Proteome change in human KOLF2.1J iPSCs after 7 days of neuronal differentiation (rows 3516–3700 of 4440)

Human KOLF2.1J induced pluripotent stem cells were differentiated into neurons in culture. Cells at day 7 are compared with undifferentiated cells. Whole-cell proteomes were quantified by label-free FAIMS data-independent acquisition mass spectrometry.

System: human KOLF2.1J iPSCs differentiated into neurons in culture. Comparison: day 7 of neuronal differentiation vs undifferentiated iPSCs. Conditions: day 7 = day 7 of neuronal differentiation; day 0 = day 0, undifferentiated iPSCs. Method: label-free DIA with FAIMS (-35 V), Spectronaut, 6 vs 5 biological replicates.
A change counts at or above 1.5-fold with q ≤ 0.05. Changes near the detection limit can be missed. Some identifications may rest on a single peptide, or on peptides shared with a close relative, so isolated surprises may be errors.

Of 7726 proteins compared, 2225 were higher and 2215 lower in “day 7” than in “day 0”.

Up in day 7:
* ROGDI | 1.9-fold, 6/6 agree
* THOP1 | 1.9-fold, 6/6 agree
* TOLLIP | 1.9-fold, 6/6 agree
* NXT1 | 1.9-fold, 4/4 agree
* REEP5 | 1.9-fold, 6/6 agree
* SPPL3 | 1.9-fold, 6/6 agree
* TBCB | 1.9-fold, 6/6 agree
* PDE4DIP | 1.9-fold, 6/6 agree
* PTPRA | 1.9-fold, 6/6 agree
* TBCEL | 1.9-fold, 6/6 agree
* CRYZL1 | 1.9-fold, 6/6 agree
* KIF21A | 1.9-fold, 6/6 agree
* COX4I1 | 1.9-fold, 6/6 agree
* VAMP4 | 1.9-fold, 6/6 agree
* CAB39L | 1.9-fold, 5/5 agree
* AAK1 | 1.9-fold, 6/6 agree
* RFX5 | 1.9-fold, 6/6 agree
* CAPN7 | 1.9-fold, 6/6 agree
* PFDN6 | 1.9-fold, 5/6 agree
* USP47 | 1.9-fold, 6/6 agree
* PARP16 | 1.9-fold, 6/6 agree
* ECI1 | 1.9-fold, 6/6 agree
* SERPINB1 | 1.9-fold, 6/6 agree
* BPNT2 | 1.9-fold, 6/6 agree
* GALC | 1.9-fold, 6/6 agree
* ACADSB | 1.9-fold, 6/6 agree
* PGBD5 | 1.9-fold, 5/6 agree
* MARK4 | 1.9-fold, 5/5 agree
* MSRA | 1.9-fold, 6/6 agree
* GIT2 | 1.9-fold, 6/6 agree
* SUV39H2 | 1.9-fold, 6/6 agree
* PLCG1 | 1.9-fold, 6/6 agree
* SEL1L | 1.9-fold, 6/6 agree
* GUK1 | 1.9-fold, 5/6 agree
* DBNL | 1.8-fold, 6/6 agree
* SBF2 | 1.8-fold, 6/6 agree
* NDUFS1 | 1.8-fold, 6/6 agree
* PRKAR2B | 1.8-fold, 6/6 agree
* STK39 | 1.8-fold, 6/6 agree
* GRIPAP1 | 1.8-fold, 6/6 agree
* TP53BP1 | 1.8-fold, 6/6 agree
* OSBPL6 | 1.8-fold, 6/6 agree
* FNBP1 | 1.8-fold, 6/6 agree
* SLC12A6 | 1.8-fold, 5/5 agree
* VAPB | 1.8-fold, 6/6 agree
* RRAGC/RRAGD | 1.8-fold, 6/6 agree
* EDEM3 | 1.8-fold, 6/6 agree
* PWWP3A | 1.8-fold, 6/6 agree
* SARS1 | 1.8-fold, 6/6 agree
* PTDSS2 | 1.8-fold, 6/6 agree
* ARFGEF2 | 1.8-fold, 6/6 agree
* TECR | 1.8-fold, 6/6 agree
* LCORL | 1.8-fold, 6/6 agree
* NAGA | 1.8-fold, 6/6 agree
* TBCK | 1.8-fold, 6/6 agree
* GSTP1 | 1.8-fold, 6/6 agree
* ACSS2 | 1.8-fold, 6/6 agree
* ZNF146 | 1.8-fold, 4/4 agree
* WDR91 | 1.8-fold, 6/6 agree
* GTPBP6 | 1.8-fold, 6/6 agree
* TAF15 | 1.8-fold, 6/6 agree
* PLEKHA3 | 1.8-fold, 3/3 agree
* NDUFB7 | 1.8-fold, 6/6 agree
* PPIP5K2 | 1.8-fold, 6/6 agree
* VPS26B | 1.8-fold, 6/6 agree
* CAP2 | 1.8-fold, 6/6 agree
* DPYSL3 | 1.8-fold, 6/6 agree
* BCKDHB | 1.8-fold, 6/6 agree
* SLC25A1 | 1.8-fold, 6/6 agree
* TMEM68 | 1.8-fold, 5/6 agree
* PHAF1 | 1.8-fold, 6/6 agree
* HIBADH | 1.8-fold, 6/6 agree
* PCNT | 1.8-fold, 6/6 agree
* SEPTIN7 | 1.8-fold, 6/6 agree
* NBAS | 1.8-fold, 6/6 agree
* ARHGAP11A | 1.8-fold, 5/5 agree
* PRR14L | 1.8-fold, 6/6 agree
* KBTBD2 | 1.8-fold, 6/6 agree
* SGPP1 | 1.8-fold, 6/6 agree
* KMT5C | 1.8-fold, 6/6 agree
* GARS1 | 1.8-fold, 6/6 agree
* ZBTB10 | 1.8-fold, 6/6 agree
* CCDC71L | 1.8-fold, 6/6 agree
* LETM1 | 1.8-fold, 6/6 agree
* AKT3 | 1.8-fold, 5/5 agree
* CYRIB | 1.8-fold, 6/6 agree
* GTDC1 | 1.8-fold, 6/6 agree
* BLVRA | 1.8-fold, 6/6 agree
* RALGAPA1 | 1.8-fold, 6/6 agree
* GUF1 | 1.8-fold, 6/6 agree
* LZIC | 1.8-fold, 6/6 agree
* ALDH1B1 | 1.8-fold, 6/6 agree
* SEC61G | 1.8-fold, 6/6 agree

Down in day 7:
* TAB2 | 1.8-fold, 6/6 agree
* CUSTOS | 1.8-fold, 5/6 agree
* GTF2H4 | 1.8-fold, 6/6 agree
* GABRB3 | 1.8-fold, 6/6 agree
* SMIM20 | 1.8-fold, 6/6 agree
* TFRC | 1.8-fold, 6/6 agree
* CCDC59 | 1.8-fold, 6/6 agree
* ARV1 | 1.8-fold, 6/6 agree
* RPL39/RPL39P5 | 1.8-fold, 6/6 agree
* ZCCHC10 | 1.8-fold, 6/6 agree
* RBX1 | 1.8-fold, 6/6 agree
* RIC8B | 1.8-fold, 6/6 agree
* RABAC1 | 1.8-fold, 6/6 agree
* FAM3A | 1.8-fold, 2/2 agree
* POLR2E | 1.8-fold, 6/6 agree
* NOL8 | 1.8-fold, 6/6 agree
* CNOT7 | 1.8-fold, 6/6 agree
* SORD | 1.8-fold, 6/6 agree
* KAT14 | 1.8-fold, 6/6 agree
* PA2G4 | 1.8-fold, 6/6 agree
* CNMD | 1.8-fold, 3/3 agree
* EIF3H | 1.8-fold, 6/6 agree
* C1orf52 | 1.8-fold, 6/6 agree
* GCNT2 | 1.8-fold, 5/5 agree
* DAZAP1 | 1.8-fold, 6/6 agree
* WDR45B | 1.8-fold, 6/6 agree
* PARP2 | 1.8-fold, 6/6 agree
* CBX1 | 1.8-fold, 6/6 agree
* EARS2 | 1.8-fold, 6/6 agree
* CWC22 | 1.8-fold, 6/6 agree
* RPL17 | 1.8-fold, 6/6 agree
* ATAD3B | 1.8-fold, 6/6 agree
* BRD9 | 1.8-fold, 5/6 agree
* PER1 | 1.8-fold, 5/5 agree
* RRS1 | 1.8-fold, 6/6 agree
* SIRT5 | 1.8-fold, 6/6 agree
* NDFIP1 | 1.8-fold, 6/6 agree
* ACLY | 1.8-fold, 6/6 agree
* SRRT | 1.8-fold, 6/6 agree
* DAXX | 1.8-fold, 3/3 agree
* ETV3 | 1.8-fold, 5/5 agree
* MTFR1 | 1.8-fold, 5/5 agree
* DNTTIP1 | 1.8-fold, 5/5 agree
* AK2 | 1.8-fold, 5/6 agree
* TRUB2 | 1.8-fold, 5/5 agree
* RFXAP | 1.8-fold, 6/6 agree
* MTPAP | 1.8-fold, 6/6 agree
* MAP2K7 | 1.8-fold, 5/5 agree
* COG5 | 1.8-fold, 6/6 agree
* AIMP1 | 1.8-fold, 6/6 agree
* AFG2A | 1.8-fold, 6/6 agree
* ZFAND1 | 1.8-fold, 6/6 agree
* ABCF1 | 1.8-fold, 6/6 agree
* NMD3 | 1.8-fold, 6/6 agree
* VWDE | 1.8-fold, 6/6 agree
* USP48 | 1.8-fold, 6/6 agree
* AKAP11 | 1.8-fold, 5/5 agree
* UBXN4 | 1.8-fold, 6/6 agree
* ANKHD1-EIF4EBP3 | 1.8-fold, 6/6 agree
* C16orf87 | 1.8-fold, 5/6 agree
* STK11 | 1.7-fold, 6/6 agree
* RPL9 | 1.7-fold, 6/6 agree
* EEF1G | 1.7-fold, 6/6 agree
* ZNF268 | 1.7-fold, 5/5 agree
* GTPBP8 | 1.7-fold, 5/5 agree
* USO1 | 1.7-fold, 6/6 agree
* GCFC2 | 1.7-fold, 6/6 agree
* SMARCC1 | 1.7-fold, 6/6 agree
* SH3BP4 | 1.7-fold, 6/6 agree
* PDE3B | 1.7-fold, 6/6 agree
* ADGRL1 | 1.7-fold, 4/4 agree
* ZCCHC8 | 1.7-fold, 6/6 agree
* NUP50 | 1.7-fold, 6/6 agree
* MAN1B1 | 1.7-fold, 5/5 agree
* HPS6 | 1.7-fold, 6/6 agree
* MTAP | 1.7-fold, 6/6 agree
* YTHDF1 | 1.7-fold, 6/6 agree
* EDF1 | 1.7-fold, 6/6 agree
* CTDP1 | 1.7-fold, 6/6 agree
* FIGLA | 1.7-fold, 6/6 agree
* TENT2 | 1.7-fold, 6/6 agree
* NSUN5 | 1.7-fold, 6/6 agree
* ORC4 | 1.7-fold, 6/6 agree
* RPS25 | 1.7-fold, 6/6 agree
* C3orf38 | 1.7-fold, 6/6 agree
* POLR2I | 1.7-fold, 6/6 agree
* ABHD5 | 1.7-fold, 5/5 agree
* GCNT2 | 1.7-fold, 5/5 agree
* DDX42 | 1.7-fold, 6/6 agree
* EIF3C | 1.7-fold, 6/6 agree
* HMCES | 1.7-fold, 6/6 agree
* RPL38 | 1.7-fold, 6/6 agree